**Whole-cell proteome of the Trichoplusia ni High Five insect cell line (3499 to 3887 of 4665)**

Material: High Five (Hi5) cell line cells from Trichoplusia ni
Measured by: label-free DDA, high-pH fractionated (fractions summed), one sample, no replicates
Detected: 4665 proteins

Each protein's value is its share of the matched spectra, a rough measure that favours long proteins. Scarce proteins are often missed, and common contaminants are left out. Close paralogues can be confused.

| Rank | Gene | Name | Abundance (ppm) |
| --- | --- | --- | --- |
| 3499 | LOC113497695 | SH2 domain-containing protein 4A-like | 34 |
| 3500 | LOC113505252 | RNA-directed DNA polymerase | 34 |
| 3501 | LOC113503028 | phosphatidylinositol-3,5-bisphosphate 3-phosphatase | 34 |
| 3502 | LOC113502377 | Ankyrin repeat domain-containing protein 50-like | 34 |
| 3503 | LOC113491980 | Defective in cullin neddylation protein | 34 |
| 3504 | LOC113503665 | Stimulator of interferon genes protein-like | 34 |
| 3505 | LOC113509047 | Bromodomain-containing protein 8 isoform X1 | 34 |
| 3506 | LOC113501792 | Uncharacterized protein LOC113501792 isoform X1 | 34 |
| 3507 | LOC113505635 | Biogenesis of lysosome-related organelles complex 1 subunit 3 | 34 |
| 3508 | LOC113497461 | Ell-associated factor Eaf | 34 |
| 3509 | LOC113505533 | Activating signal cointegrator 1-like | 34 |
| 3510 | LOC113508182 | non-specific serine/threonine protein kinase | 34 |
| 3511 | LOC113493081 | Transmembrane protein KIAA1109 homolog | 34 |
| 3512 | LOC113504633 | DnaJ homolog subfamily C member 16 | 34 |
| 3513 | LOC113498654 | Cytochrome P450 CYP12A2-like | 34 |
| 3514 | LOC113500923 | Retinal dehydrogenase 1-like | 34 |
| 3515 | LOC113504415 | Titin isoform X1 | 34 |
| 3516 | LOC113491964 | Thioredoxin domain-containing protein 11 | 34 |
| 3517 | LOC113498294 | Protein TAPT1 homolog isoform X1 | 34 |
| 3518 | LOC113500769 | Angiomotin-like isoform X1 | 34 |
| 3519 | LOC113508895 | Zinc finger protein 37-like isoform X1 | 34 |
| 3520 | LOC113494015 | Membrane-bound transcription factor site-1 protease | 34 |
| 3521 | LOC113497722 | DDB1- and CUL4-associated factor 8 | 34 |
| 3522 | LOC113504095 | Alpha-1,3-mannosyl-glycoprotein 2-beta-N-acetylglucosaminyltransferase | 34 |
| 3523 | LOC113509034 | Uncharacterized protein LOC113509034 isoform X1 | 34 |
| 3524 | LOC113507023 | Rotatin-like | 34 |
| 3525 | LOC113501323 | Palmitoyl-protein thioesterase 1 | 34 |
| 3526 | LOC113495642 | Amyloid beta A4 precursor protein-binding family B member 1-interacting protein isoform X1 | 34 |
| 3527 | LOC113504407 | Uncharacterized protein LOC113504407 isoform X1 | 34 |
| 3528 | LOC113504155 | Acyl-CoA-binding domain-containing protein 5 | 34 |
| 3529 | LOC113495363 | Glutamyl-tRNA(Gln) amidotransferase subunit B, mitochondrial | 34 |
| 3530 | LOC113494743 | Leucine-rich repeat-containing G-protein coupled receptor 5-like | 34 |
| 3531 | LOC113498695 | RNA helicase | 34 |
| 3532 | LOC113491941 | Transcription initiation factor TFIID subunit 1 | 34 |
| 3533 | LOC113508454 | Uncharacterized protein LOC113508454 | 34 |
| 3534 | LOC113497133 | DNA 3'-5' helicase | 34 |
| 3535 | LOC113494469 | Uncharacterized protein LOC113494469 isoform X1 | 34 |
| 3536 | LOC113498885 | B-related factor 1 | 34 |
| 3537 | LOC113493097 | Glutathione hydrolase 7-like | 34 |
| 3538 | LOC113507079 | Thioredoxin-related transmembrane protein 2 homolog | 30 |
| 3539 | LOC113492585 | 1-acyl-sn-glycerol-3-phosphate acyltransferase | 30 |
| 3540 | LOC113496710 | Glycine-rich protein DOT1-like | 30 |
| 3541 | LOC113493034 | Integral membrane protein 2 | 30 |
| 3542 | LOC113507919 | Uncharacterized protein LOC113507913 | 30 |
| 3543 | LOC113507282 | N(4)-(beta-N-acetylglucosaminyl)-L-asparaginase | 30 |
| 3544 | LOC113506269 | AT-rich interactive domain-containing protein 5B-like | 30 |
| 3545 | LOC113500997 | Uncharacterized protein LOC113500997 isoform X1 | 30 |
| 3546 | LOC113502465 | Augmin complex subunit dgt3 | 30 |
| 3547 | LOC113494453 | S-adenosylmethionine mitochondrial carrier protein homolog | 30 |
| 3548 | LOC113507591 | Prostamide/prostaglandin F synthase | 30 |
| 3549 | LOC113500559 | Kallikrein-6-like isoform X1 | 30 |
| 3550 | LOC113500585 | tRNA-specific adenosine deaminase 1 | 30 |
| 3551 | LOC113494174 | Derlin | 30 |
| 3552 | LOC113504898 | Protein kinase C | 30 |
| 3553 | LOC113504900 | Pinin | 30 |
| 3554 | LOC113499845 | Protein kibra-like | 30 |
| 3555 | LOC113508101 | Small ribosomal subunit protein mS33 | 30 |
| 3556 | LOC113506967 | Enhancer of yellow 2 transcription factor | 30 |
| 3557 | LOC113500980 | Sodium/potassium-transporting ATPase subunit beta-2-like | 30 |
| 3558 | LOC113505099 | Uncharacterized protein LOC113505099 | 30 |
| 3559 | LOC113492559 | Zinc finger protein 497-like | 30 |
| 3560 | LOC113496855 | Mitochondrial pyruvate carrier | 30 |
| 3561 | LOC113498036 | Uncharacterized protein LOC113498036 isoform X1 | 30 |
| 3562 | LOC113502324 | Histidine triad nucleotide-binding protein 1-like | 30 |
| 3563 | LOC113508027 | NADH dehydrogenase [ubiquinone] 1 beta subcomplex subunit 11, mitochondrial | 30 |
| 3564 | LOC113493086 | Uncharacterized protein C630.12 | 30 |
| 3565 | LOC113499014 | Cytochrome c oxidase assembly protein COX19 | 30 |
| 3566 | LOC113499205 | Putative hydroxypyruvate isomerase | 30 |
| 3567 | LOC113508371 | Selenoprotein F | 30 |
| 3568 | LOC113505814 | Probable methylthioribulose-1-phosphate dehydratase | 30 |
| 3569 | LOC113492790 | SPRY domain-containing protein 7 | 30 |
| 3570 | LOC113497122 | Syntaxin-5 | 30 |
| 3571 | LOC113494907 | Glutathione S-transferase 1-like | 30 |
| 3572 | LOC113494478 | Serine/threonine-protein phosphatase | 30 |
| 3573 | LOC113492240 | Fascin | 30 |
| 3574 | LOC113494418 | Actin-related protein 8 | 30 |
| 3575 | LOC113508316 | UDP-N-acetylglucosamine transporter isoform X1 | 30 |
| 3576 | LOC113504098 | Uncharacterized HIT-like protein slr1234 isoform X1 | 30 |
| 3577 | LOC113493777 | Ran-specific GTPase-activating protein | 30 |
| 3578 | LOC113506149 | Actin-binding LIM protein 3 | 30 |
| 3579 | LOC113498508 | Activator 1 subunit 5 | 30 |
| 3580 | LOC113495963 | Uncharacterized protein LOC113495963 | 30 |
| 3581 | LOC113500976 | DNA repair protein complementing XP-A cells homolog | 30 |
| 3582 | LOC113505396 | WD repeat-containing protein CG11141 | 30 |
| 3583 | LOC113500622 | Uncharacterized protein LOC113500622 | 30 |
| 3584 | LOC113494416 | Replication stress response regulator SDE2 | 30 |
| 3585 | LOC113494163 | peptidylprolyl isomerase | 30 |
| 3586 | LOC113508842 | Uncharacterized protein LOC113507976 isoform X1 | 30 |
| 3587 | LOC113501652 | histone acetyltransferase | 30 |
| 3588 | LOC113505030 | Ubiquitin-conjugating enzyme E2 J1-like | 30 |
| 3589 | LOC113503416 | Uncharacterized protein LOC113503416 isoform X1 | 30 |
| 3590 | LOC113500100 | Uncharacterized protein LOC113500100 | 30 |
| 3591 | LOC113498100 | Delta(24)-sterol reductase | 30 |
| 3592 | LOC113497789 | T-cell activation inhibitor, mitochondrial | 30 |
| 3593 | LOC113496466 | Uncharacterized protein LOC113496466 | 30 |
| 3594 | LOC113496118 | 2'-phosphotransferase | 30 |
| 3595 | LOC113504445 | Myeloid differentiation primary response protein MyD88-like | 30 |
| 3596 | LOC113502895 | Uncharacterized protein LOC113502895 | 30 |
| 3597 | LOC113496310 | ATP-dependent 6-phosphofructokinase | 30 |
| 3598 | LOC113502019 | Transportin-1 | 30 |
| 3599 | LOC113504736 | dolichyl-diphosphooligosaccharide--protein glycotransferase | 30 |
| 3600 | LOC113504493 | Sorting nexin-13-like isoform X1 | 30 |
| 3601 | LOC113501581 | Mannose-P-dolichol utilization defect 1 protein homolog | 30 |
| 3602 | LOC113503202 | Uncharacterized protein LOC113503202 isoform X1 | 30 |
| 3603 | LOC113500759 | Uncharacterized protein LOC113500759 | 30 |
| 3604 | LOC113508880 | GTP-binding protein 2-like | 30 |
| 3605 | LOC113491642 | S-phase kinase-associated protein 2-like isoform X1 | 30 |
| 3606 | LOC113508405 | N-acetylglucosamine-6-phosphate deacetylase | 30 |
| 3607 | LOC113507463 | ABC-type xenobiotic transporter | 30 |
| 3608 | LOC113499167 | Distal membrane-arm assembly complex protein 2 | 30 |
| 3609 | LOC113497723 | Acylglycerol kinase, mitochondrial | 30 |
| 3610 | LOC113495007 | Uncharacterized protein LOC113495007 | 30 |
| 3611 | LOC113501726 | Centromere/kinetochore protein zw10 homolog | 30 |
| 3612 | LOC113499037 | Exportin-6 | 30 |
| 3613 | LOC113494881 | Protein hunchback | 30 |
| 3614 | LOC113503692 | Alpha-(1,6)-fucosyltransferase | 30 |
| 3615 | LOC113503790 | 3-hydroxyacyl-CoA dehydrogenase | 30 |
| 3616 | LOC113506772 | Tubulin-specific chaperone E | 30 |
| 3617 | LOC113501014 | DnaJ homolog subfamily C member 7 | 30 |
| 3618 | LOC113499914 | Integrator complex subunit 7 | 30 |
| 3619 | LOC113502805 | [histone H3]-dimethyl-L-lysine(36) demethylase | 30 |
| 3620 | LOC113499278 | Charged multivesicular body protein 4b | 30 |
| 3621 | LOC113497179 | Pre-mRNA-splicing factor SPF27 | 30 |
| 3622 | LOC113496960 | Uncharacterized protein LOC113496960 | 30 |
| 3623 | LOC113492513 | NADH dehydrogenase [ubiquinone] 1 beta subcomplex subunit 8, mitochondrial | 30 |
| 3624 | LOC113504901 | ADP-ribosylation factor-like protein 2 | 30 |
| 3625 | LOC113492861 | Growth hormone-regulated TBC protein 1 | 30 |
| 3626 | LOC113494962 | Uncharacterized protein LOC113494962 | 30 |
| 3627 | LOC113495096 | Slit homolog 3 protein-like | 30 |
| 3628 | LOC113497037 | Uncharacterized protein LOC113497037 | 30 |
| 3629 | LOC113507402 | Guanine nucleotide-binding protein subunit beta-5 | 30 |
| 3630 | LOC113496831 | Transcription elongation factor B polypeptide 3-like isoform X1 | 30 |
| 3631 | LOC113497950 | Ras-related protein Rab-4B | 30 |
| 3632 | LOC113508873 | Catenin alpha isoform X1 | 30 |
| 3633 | LOC113506387 | REPTOR-binding partner isoform X1 | 30 |
| 3634 | LOC113505538 | Cleavage stimulation factor 50 kDa subunit | 30 |
| 3635 | LOC113499111 | Cilia- and flagella-associated protein 36 | 30 |
| 3636 | LOC113504294 | Chloride channel protein | 30 |
| 3637 | LOC113508544 | Tenascin-like protein | 30 |
| 3638 | LOC113491795 | DNA-directed DNA polymerase | 30 |
| 3639 | LOC113499596 | RING-type E3 ubiquitin transferase | 30 |
| 3640 | LOC113508828 | Integrin alpha-PS2 isoform X1 | 30 |
| 3641 | LOC113507701 | Uncharacterized protein LOC113507701 | 30 |
| 3642 | LOC113507424 | Phytanoyl-CoA dioxygenase domain-containing protein 1 homolog | 30 |
| 3643 | LOC113503985 | EF-hand calcium-binding domain-containing protein 14 isoform X1 | 30 |
| 3644 | LOC113500712 | Uncharacterized protein LOC113500451 | 30 |
| 3645 | LOC113499511 | Aspartic and glutamic acid-rich protein-like isoform X1 | 30 |
| 3646 | LOC113499326 | Uncharacterized protein LOC113499326 isoform X1 | 30 |
| 3647 | LOC113497572 | Gem-associated protein 8-like | 30 |
| 3648 | LOC113494585 | mitogen-activated protein kinase kinase | 30 |
| 3649 | LOC113498606 | Cationic amino acid transporter 2-like | 30 |
| 3650 | LOC113492854 | N-acetyltransferase 9 isoform X1 | 30 |
| 3651 | LOC113505847 | Crossover junction endonuclease MUS81 | 30 |
| 3652 | LOC113498582 | INO80 complex subunit E | 30 |
| 3653 | LOC113491934 | Uncharacterized protein LOC113491934 | 30 |
| 3654 | LOC113499347 | Coiled-coil domain-containing protein 174 | 30 |
| 3655 | LOC113498586 | Mediator of RNA polymerase II transcription subunit 1 | 30 |
| 3656 | LOC113508910 | Uncharacterized protein LOC113508910 isoform X1 | 30 |
| 3657 | LOC113492148 | ATP-binding cassette sub-family A member 1 | 30 |
| 3658 | LOC113494552 | Protein PF14_0175-like | 30 |
| 3659 | LOC113493211 | Regulator of nonsense transcripts 2 isoform X1 | 30 |
| 3660 | LOC113499957 | Protein prune homolog 2 isoform X1 | 30 |
| 3661 | LOC113498439 | Conserved oligomeric Golgi complex subunit 8 | 30 |
| 3662 | LOC113495579 | Uncharacterized protein LOC113495579 isoform X1 | 30 |
| 3663 | LOC113497897 | protein-tyrosine-phosphatase | 30 |
| 3664 | LOC113503305 | Geranylgeranyl transferase type-1 subunit beta | 30 |
| 3665 | LOC113492169 | Translation factor GUF1 homolog, mitochondrial | 30 |
| 3666 | LOC113495218 | Vacuolar protein sorting-associated protein 16B | 30 |
| 3667 | LOC113501472 | GDP-fucose protein O-fucosyltransferase 1 | 30 |
| 3668 | LOC113492891 | Transcription factor E2F2-like | 30 |
| 3669 | LOC113492640 | rhomboid protease | 30 |
| 3670 | LOC113495601 | Nucleolar protein dao-5-like isoform X1 | 30 |
| 3671 | LOC113497757 | VWFA and cache domain-containing protein CG16868 | 30 |
| 3672 | LOC113505241 | Acylphosphatase | 30 |
| 3673 | LOC113502299 | Elongation of very long chain fatty acids protein | 30 |
| 3674 | LOC113494631 | Innexin | 30 |
| 3675 | LOC113499624 | Biotin--protein ligase | 30 |
| 3676 | LOC113504471 | phosphatidylinositol 3-kinase | 30 |
| 3677 | LOC113502407 | GTPase Era, mitochondrial | 30 |
| 3678 | LOC113492868 | Carbonic anhydrase | 30 |
| 3679 | LOC113503340 | Tumor necrosis factor, alpha-induced protein 8-like protein 2 A | 30 |
| 3680 | LOC113504071 | GATOR complex protein NPRL2-like | 30 |
| 3681 | LOC113505196 | Uncharacterized protein LOC113505196 | 30 |
| 3682 | LOC113505356 | Oxysterol-binding protein | 27 |
| 3683 | LOC113505071 | RNA helicase | 27 |
| 3684 | LOC113496927 | RBR-type E3 ubiquitin transferase | 27 |
| 3685 | LOC113504289 | Cullin-1 | 27 |
| 3686 | LOC113492262 | UDP-N-acetylglucosamine diphosphorylase | 27 |
| 3687 | LOC113494022 | USP6 N-terminal-like protein isoform X1 | 27 |
| 3688 | LOC113502147 | Zinc finger protein Xfin-like | 27 |
| 3689 | LOC113497976 | Polycomb protein Scm | 27 |
| 3690 | LOC113508557 | Nitric oxide synthase-interacting protein homolog | 27 |
| 3691 | LOC113505714 | Uncharacterized protein LOC113505714 | 27 |
| 3692 | LOC113497681 | Polycomb protein Sfmbt-like | 27 |
| 3693 | LOC113496924 | DNA-directed RNA polymerase subunit | 27 |
| 3694 | LOC113506552 | Ubiquitin carboxyl-terminal hydrolase | 27 |
| 3695 | LOC113505047 | Protein enabled | 27 |
| 3696 | LOC113501256 | U5 small nuclear ribonucleoprotein TSSC4 | 27 |
| 3697 | LOC113506733 | Presenilin | 27 |
| 3698 | LOC113498574 | Sialin | 27 |
| 3699 | LOC113492614 | E3 ubiquitin-protein ligase LRSAM1-like | 27 |
| 3700 | LOC113497488 | Uncharacterized protein LOC113497488 isoform X1 | 27 |
| 3701 | LOC113495976 | WW domain-containing adapter protein with coiled-coil homolog isoform X1 | 27 |
| 3702 | LOC113498445 | ubiquitinyl hydrolase 1 | 27 |
| 3703 | LOC113503648 | Uncharacterized protein LOC113503648 | 27 |
| 3704 | LOC113506997 | protein-serine/threonine phosphatase | 27 |
| 3705 | LOC113496879 | Uncharacterized protein LOC113496879 | 27 |
| 3706 | LOC113507694 | Transmembrane protein 256 homolog isoform X1 | 27 |
| 3707 | LOC113491662 | Protein toll-like | 27 |
| 3708 | LOC113501094 | Transcription factor Dp-1 isoform X1 | 27 |
| 3709 | LOC113496788 | Biogenesis of lysosome-related organelles complex 1 subunit 5 | 27 |
| 3710 | LOC113501466 | microsomal epoxide hydrolase | 27 |
| 3711 | LOC113497005 | Gem-associated protein 2 | 27 |
| 3712 | LOC113504819 | Protein distal antenna-like | 27 |
| 3713 | LOC113491872 | BRD4-interacting chromatin-remodeling complex-associated protein isoform X1 | 27 |
| 3714 | LOC113493670 | RNA-binding protein 45-like | 27 |
| 3715 | LOC113502524 | [heparan sulfate]-glucosamine N-sulfotransferase | 27 |
| 3716 | LOC113495537 | Interference hedgehog-like | 27 |
| 3717 | LOC113497128 | Formin-like protein 6 isoform X1 | 27 |
| 3718 | LOC113498517 | Aryl hydrocarbon receptor nuclear translocator-like protein 1 | 27 |
| 3719 | LOC113501695 | Uncharacterized protein LOC113501695 | 27 |
| 3720 | LOC113507076 | Suppressor of fused homolog | 27 |
| 3721 | LOC113493806 | Complex III subunit 9 | 27 |
| 3722 | LOC113493112 | Cuticle protein-like | 27 |
| 3723 | LOC113491839 | Uncharacterized protein LOC113491839 isoform X1 | 27 |
| 3724 | LOC113503668 | Zinc finger and BTB domain-containing protein 14-like | 27 |
| 3725 | LOC113506075 | Mitochondrial Rho GTPase | 27 |
| 3726 | LOC113505636 | proline--tRNA ligase | 27 |
| 3727 | LOC113498296 | Peroxisomal N(1)-acetyl-spermine/spermidine oxidase | 27 |
| 3728 | LOC113508312 | ER membrane protein complex subunit 10 | 27 |
| 3729 | LOC113492724 | Protein ECT2 isoform X1 | 27 |
| 3730 | LOC113491680 | non-specific protein-tyrosine kinase | 27 |
| 3731 | LOC113499709 | Mediator of RNA polymerase II transcription subunit 24 | 27 |
| 3732 | LOC113504304 | Enhancer of polycomb-like protein | 27 |
| 3733 | LOC113491733 | tRNA (uracil-O(2)-)-methyltransferase | 27 |
| 3734 | LOC113494554 | RNA-binding protein 45-like | 27 |
| 3735 | LOC113494220 | Dystrobrevin | 27 |
| 3736 | LOC113502791 | rhomboid protease | 27 |
| 3737 | LOC113502331 | 18S rRNA aminocarboxypropyltransferase | 27 |
| 3738 | LOC113498350 | Protein DPCD | 27 |
| 3739 | LOC113505139 | UPF0488 protein CG14286 | 27 |
| 3740 | LOC113504715 | diphthine methyl ester synthase | 27 |
| 3741 | LOC113504865 | RING-type E3 ubiquitin transferase | 27 |
| 3742 | LOC113499338 | Vacuolar ATPase assembly protein VMA22 | 27 |
| 3743 | LOC113502270 | Nucleoporin NUP53 | 27 |
| 3744 | LOC113501984 | Cold shock domain-containing protein CG9705 | 27 |
| 3745 | LOC113504485 | Carbohydrate sulfotransferase | 27 |
| 3746 | LOC113500059 | Trafficking protein particle complex subunit 5 | 27 |
| 3747 | LOC113504404 | Transcription initiation factor TFIID subunit 2 | 27 |
| 3748 | LOC113504386 | GATOR complex protein DEPDC5 isoform X1 | 27 |
| 3749 | LOC113497692 | Uncharacterized protein LOC113497692 isoform X1 | 27 |
| 3750 | LOC113495807 | Tubulin-specific chaperone cofactor E-like protein | 27 |
| 3751 | LOC113496566 | long-chain-fatty-acid--CoA ligase | 27 |
| 3752 | LOC113492731 | 4'-phosphopantetheine phosphatase | 27 |
| 3753 | LOC113491977 | Lysophospholipid acyltransferase 1 | 27 |
| 3754 | LOC113508731 | Uncharacterized protein CG5098-like | 27 |
| 3755 | LOC113504837 | rRNA adenine N(6)-methyltransferase | 27 |
| 3756 | LOC113492596 | Octanoyl-[acyl-carrier-protein]:protein N-octanoyltransferase LIPT2, mitochondrial | 27 |
| 3757 | LOC113508764 | THO complex subunit 6 | 27 |
| 3758 | LOC113507070 | Probable arginine--tRNA ligase, mitochondrial | 27 |
| 3759 | LOC113506870 | Uncharacterized protein LOC113506870 | 27 |
| 3760 | LOC113493209 | Arf-GAP domain and FG repeat-containing protein 1 isoform X1 | 27 |
| 3761 | LOC113492525 | Choline transporter-like protein | 27 |
| 3762 | LOC113492479 | Steroid hormone receptor ERR1 isoform X1 | 27 |
| 3763 | LOC113497822 | BLOC-1-related complex subunit 6 | 27 |
| 3764 | LOC113493937 | alpha-1,2-Mannosidase | 27 |
| 3765 | LOC113505584 | DNA/RNA-binding protein KIN17 | 27 |
| 3766 | LOC113499289 | Transcription initiation factor TFIID subunit 3 | 27 |
| 3767 | LOC113495942 | Calsyntenin-1 | 27 |
| 3768 | LOC113498774 | Vacuolar protein sorting-associated protein 37A | 27 |
| 3769 | LOC113492593 | Dentin sialophosphoprotein-like | 27 |
| 3770 | LOC113499535 | Checkpoint protein | 27 |
| 3771 | LOC113494504 | Small RNA 2'-O-methyltransferase | 27 |
| 3772 | LOC113496102 | Protein SMG9-like | 27 |
| 3773 | LOC113504224 | Mediator of RNA polymerase II transcription subunit 16 | 27 |
| 3774 | LOC113493119 | Polypeptide N-acetylgalactosaminyltransferase | 27 |
| 3775 | LOC113495695 | Anoctamin | 27 |
| 3776 | LOC113495756 | Ganglioside-induced differentiation-associated protein 1 | 27 |
| 3777 | LOC113497216 | Uncharacterized protein LOC113497216 | 27 |
| 3778 | LOC113497381 | Uncharacterized protein LOC113497381 isoform X1 | 27 |
| 3779 | LOC113500164 | tRNA:m(4)X modification enzyme TRM13 | 27 |
| 3780 | LOC113501542 | Protein phosphatase 1 regulatory subunit 16A isoform X1 | 27 |
| 3781 | LOC113505174 | Uncharacterized protein LOC113505174 isoform X1 | 27 |
| 3782 | LOC113508821 | Acyl-coenzyme A oxidase | 27 |
| 3783 | LOC113508366 | Ankyrin repeat, SAM and basic leucine zipper domain-containing protein 1 | 27 |
| 3784 | LOC113494927 | Protein lin-28 homolog isoform X1 | 27 |
| 3785 | LOC113498096 | Transmembrane and coiled-coil domains protein 2 isoform X1 | 27 |
| 3786 | LOC113498967 | Integrin alpha-PS1 isoform X1 | 27 |
| 3787 | LOC113501183 | Uncharacterized protein LOC113501183 | 27 |
| 3788 | LOC113493220 | Alpha-tocopherol transfer protein-like isoform X1 | 27 |
| 3789 | LOC113494808 | Uncharacterized protein LOC113494808 | 27 |
| 3790 | LOC113499215 | Uncharacterized protein LOC113499215 | 27 |
| 3791 | LOC113494487 | Uncharacterized protein LOC113494487 | 27 |
| 3792 | LOC113502841 | Uncharacterized protein KIAA2013 homolog | 27 |
| 3793 | LOC113492852 | Protein canopy 4-like | 27 |
| 3794 | LOC113498558 | Protein alan shepard | 27 |
| 3795 | LOC113496701 | Uncharacterized protein LOC113496701 | 27 |
| 3796 | LOC113500648 | Forkhead box protein O | 27 |
| 3797 | LOC113498522 | TP53-regulated inhibitor of apoptosis 1-like | 27 |
| 3798 | LOC113508331 | poly(A)-specific ribonuclease | 27 |
| 3799 | LOC113494737 | ER membrane protein complex subunit 3 | 27 |
| 3800 | LOC113502424 | Uncharacterized protein LOC113502424 | 27 |
| 3801 | LOC113504915 | Neuralized-like protein 2 | 27 |
| 3802 | LOC113507666 | Probable ribonuclease ZC3H12C | 27 |
| 3803 | LOC113497931 | Mitochondrial import receptor subunit TOM40 homolog 1 | 27 |
| 3804 | LOC113503603 | DNA helicase | 27 |
| 3805 | LOC113501394 | Large subunit GTPase 1 homolog | 27 |
| 3806 | LOC113501080 | Neurexin-4 isoform X2 | 27 |
| 3807 | LOC113496741 | Peripheral plasma membrane protein CASK-like | 27 |
| 3808 | LOC113495803 | DNA 3'-5' helicase | 27 |
| 3809 | LOC113497356 | Sodium-coupled neutral amino acid transporter 10 isoform X1 | 27 |
| 3810 | LOC113499166 | Palmitoyltransferase | 27 |
| 3811 | LOC113503474 | Uncharacterized protein LOC113503474 | 27 |
| 3812 | LOC113491859 | Uncharacterized protein LOC113491859 | 27 |
| 3813 | LOC113502291 | Uncharacterized protein LOC113502291 | 27 |
| 3814 | LOC113496545 | Mid1-interacting protein 1A | 27 |
| 3815 | LOC113494606 | Iron-sulfur protein NUBPL | 27 |
| 3816 | LOC113508876 | PCNA-associated factor | 27 |
| 3817 | LOC113500566 | ferroxidase | 27 |
| 3818 | LOC113493825 | Survival motor neuron protein isoform X1 | 27 |
| 3819 | LOC113507706 | Protein sprouty | 27 |
| 3820 | LOC113506155 | G-protein coupled receptor 143-like | 27 |
| 3821 | LOC113506146 | Mitoferrin | 27 |
| 3822 | LOC113502850 | Uncharacterized protein LOC113502850 | 27 |
| 3823 | LOC113505775 | Membrane-bound transcription factor site-2 protease | 27 |
| 3824 | LOC113504712 | Uncharacterized protein LOC113504712 | 27 |
| 3825 | LOC113503728 | Ecdysteroid-regulated 16 kDa protein-like | 27 |
| 3826 | LOC113502274 | Akirin-like | 27 |
| 3827 | LOC113501131 | Uncharacterized protein LOC113501131 | 27 |
| 3828 | LOC113499582 | lysozyme | 27 |
| 3829 | LOC113497951 | ATP synthase subunit s, mitochondrial | 27 |
| 3830 | LOC113497279 | Transmembrane protein 87A | 27 |
| 3831 | LOC113493005 | Uncharacterized protein LOC113493005 | 27 |
| 3832 | LOC113500258 | WD and tetratricopeptide repeats protein 1 isoform X1 | 27 |
| 3833 | LOC113494867 | Uncharacterized protein LOC113494867 | 27 |
| 3834 | LOC113495461 | Maspardin | 27 |
| 3835 | LOC113500697 | ELMO domain-containing protein 2 | 27 |
| 3836 | LOC113499864 | G-protein coupled receptor Mth2-like isoform X1 | 23 |
| 3837 | LOC113492636 | Rab-like protein 6 | 23 |
| 3838 | LOC113498684 | Zinc finger protein 525-like | 23 |
| 3839 | LOC113507645 | Sedoheptulokinase | 23 |
| 3840 | LOC113496967 | Vacuolar protein sorting-associated protein 72 homolog | 23 |
| 3841 | LOC113491627 | Neurofilament heavy polypeptide isoform X1 | 23 |
| 3842 | LOC113494031 | Uncharacterized protein LOC113494031 isoform X1 | 23 |
| 3843 | LOC113498853 | Putative tRNA (cytidine(32)/guanosine(34)-2'-O)-methyltransferase | 23 |
| 3844 | LOC113500987 | Zinc finger protein 1 isoform X1 | 23 |
| 3845 | LOC113503332 | YLP motif-containing protein 1-like isoform X1 | 23 |
| 3846 | LOC113493022 | Diamine acetyltransferase 2-like | 23 |
| 3847 | LOC113496591 | DNA-directed RNA polymerase III subunit RPC8 | 23 |
| 3848 | LOC113497599 | RAB6-interacting golgin | 23 |
| 3849 | LOC113492887 | Pre-mRNA 3'-end-processing factor FIP1 | 23 |
| 3850 | LOC113502617 | Ankyrin repeat domain-containing protein 50 | 23 |
| 3851 | LOC113497891 | Calcium-transporting ATPase | 23 |
| 3852 | LOC113504154 | Actin-related protein 6 | 23 |
| 3853 | LOC113493205 | Rab3 GTPase-activating protein catalytic subunit | 23 |
| 3854 | LOC113505434 | Uncharacterized protein LOC113505434 isoform X1 | 23 |
| 3855 | LOC113505108 | Uncharacterized protein LOC113505108 isoform X1 | 23 |
| 3856 | LOC113503826 | Uncharacterized protein LOC113503826 | 23 |
| 3857 | LOC113503508 | Arrestin domain-containing protein 2-like | 23 |
| 3858 | LOC113495786 | Tetraspanin | 23 |
| 3859 | LOC113508794 | F-BAR domain only protein 2 | 23 |
| 3860 | LOC113495795 | Zinc finger protein 3-like | 23 |
| 3861 | LOC113503473 | Endophilin-A | 23 |
| 3862 | LOC113492858 | Androgen-induced gene 1 protein-like | 23 |
| 3863 | LOC113492322 | Uncharacterized protein LOC113492322 isoform X1 | 23 |
| 3864 | LOC113492468 | Uridine diphosphate glucose pyrophosphatase NUDT14 | 23 |
| 3865 | LOC113491738 | ADP-ribosylation factor-like protein 6-interacting protein 1 | 23 |
| 3866 | LOC113494463 | Gastrulation defective protein 1 homolog isoform X1 | 23 |
| 3867 | LOC113493252 | Mitoguardin | 23 |
| 3868 | LOC113505617 | Cyclin-dependent kinase 9 | 23 |
| 3869 | LOC113495654 | Uncharacterized protein LOC113495654 isoform X1 | 23 |
| 3870 | LOC113493999 | Uncharacterized protein LOC113493999 | 23 |
| 3871 | LOC113497141 | Rab3 GTPase-activating protein regulatory subunit | 23 |
| 3872 | LOC113503602 | Endoplasmic reticulum transmembrane protein | 23 |
| 3873 | LOC113508293 | Uncharacterized protein LOC113508293 isoform X1 | 23 |
| 3874 | LOC113508951 | Protein artemis-like | 23 |
| 3875 | LOC113508916 | Uncharacterized protein LOC113508916 | 23 |
| 3876 | LOC113495079 | ER membrane protein complex subunit 6 | 23 |
| 3877 | CYTB | Cytochrome b | 23 |
| 3878 | LOC113508490 | Longitudinals lacking protein-like | 23 |
| 3879 | LOC113506242 | RNA helicase | 23 |
| 3880 | LOC113492505 | Protein ROP isoform X1 | 23 |
| 3881 | LOC113507183 | cyclin-G-associated kinase-like | 23 |
| 3882 | LOC113495787 | Mediator of RNA polymerase II transcription subunit 23 | 23 |
| 3883 | LOC113492162 | Protein SDA1 | 23 |
| 3884 | LOC113499339 | Uncharacterized protein LOC113499339 isoform X1 | 23 |
| 3885 | LOC113500465 | RWD domain-containing protein 1 | 23 |
| 3886 | LOC113498663 | Serine/threonine protein phosphatase 2A regulatory subunit | 23 |
| 3887 | LOC113493064 | Cytoplasmic protein NCK1 isoform X1 | 23 |